proA (Gamma-glutamyl phosphate reductase) in Yersinia pestis

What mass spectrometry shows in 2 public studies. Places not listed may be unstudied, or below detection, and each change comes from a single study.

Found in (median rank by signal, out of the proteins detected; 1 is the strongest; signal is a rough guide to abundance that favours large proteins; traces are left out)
* cultured cells; no. 430 of 1600 (1 study)
* flea proventriculus (Yersinia pestis with Xenopsylla cheopis); no. 510 of 1300 (1 study)

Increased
* hdfR deletion vs wild type, grown at 21 °C [Yersinia pestis KIM10+ grown in LB broth at 21 °C to mid-exponential phase]: 1.6x (n=5)